Title: mbd105 – Brain acid soluble protein 1, Zea mays

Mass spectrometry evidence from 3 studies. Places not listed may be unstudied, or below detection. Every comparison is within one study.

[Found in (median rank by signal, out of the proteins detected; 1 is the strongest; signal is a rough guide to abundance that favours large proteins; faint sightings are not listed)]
- leaf (Zea mays with Bipolaris maydis)  no. 100 of 680 (1 study)
- leaf  no. 910 of 1500 (1 study)

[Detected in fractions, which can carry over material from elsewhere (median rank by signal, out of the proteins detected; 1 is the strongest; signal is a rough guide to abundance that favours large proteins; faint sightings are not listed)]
- root, soluble fraction  no. 140 of 1100 (1 study)

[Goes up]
- PEG osmotic stress vs control in tolerant line — leaves of popcorn maize seedlings of the osmotic-tolerant inbred line 1824-2 — 1.6-fold (n=3)

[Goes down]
- PEG osmotic stress vs control in sensitive line — leaves of popcorn maize seedlings of the osmotic-sensitive inbred line 1877-3 — 3.2-fold (n=3)